Mus musculus Abca4 – Retinal-specific phospholipid-transporting ATPase ABCA4

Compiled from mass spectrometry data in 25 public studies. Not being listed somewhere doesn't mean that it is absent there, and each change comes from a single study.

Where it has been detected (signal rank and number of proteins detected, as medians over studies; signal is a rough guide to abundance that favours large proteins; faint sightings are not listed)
- neural retina  rank 470 of 6200 (2 studies, 270 to 670)
- retina  rank 430 of 3100 (15 studies, middle half 100 to 520)
- cortical GFP-negative cells  rank 1200 of 3900 (2 studies, 760 to 1700)
- brain endothelial cells  rank 4300 of 7200 (1 study)

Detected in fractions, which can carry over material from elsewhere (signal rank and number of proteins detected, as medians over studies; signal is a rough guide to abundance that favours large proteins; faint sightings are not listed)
- retina photoreceptor segments, photoreceptor segments  rank 49 of 3000 (1 study)
- retina, membranes  rank 90 of 2600 (2 studies, 67 to 110)
- retina outer nuclear layer, outer nuclear layer  rank 210 of 3200 (1 study)

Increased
- DSS colitis day 10 vs healthy, in decellularized extracellular matrix of colon from mice: 1.7-fold (n=5)

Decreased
- AdipoR1 knockout vs wild type, in neural retina of mice: 11-fold (n=6)
- Rho P23H/WT retinitis pigmentosa model vs wild type, in retinas of adult C57BL/6J mice: 2.4-fold (n=8)
- rd10 retinal degeneration vs wild type, both dark-reared, in retina of dark-reared C57BL/6J mice at about postnatal day 37: 3.6-fold (n=4)
- rd10 retinal degeneration vs wild type, in retinas of young adult C57BL/6J mice raised in the dark until P28 then in cyclic light: quantified only in wild-type (n=6)
- Oat knockout vs heterozygous, in retina of Oat mutant mouse line: 1.7-fold (n=4)

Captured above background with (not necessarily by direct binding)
- LysoTag lysosome IP vs mock IP, wild-type VPS35, in anti-HA pull-downs from immortalized mouse embryonic fibroblasts: quantified only in WT lysosome IP (n=6)

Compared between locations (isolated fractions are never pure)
- GFP-positive interneurons vs GFP-negative cells, both sham, in Mus musculus: 2.6-fold lower (n=6)
- outer nuclear layer vs photoreceptor segments, in control mice, in Mus musculus: 5.8-fold lower (n=6)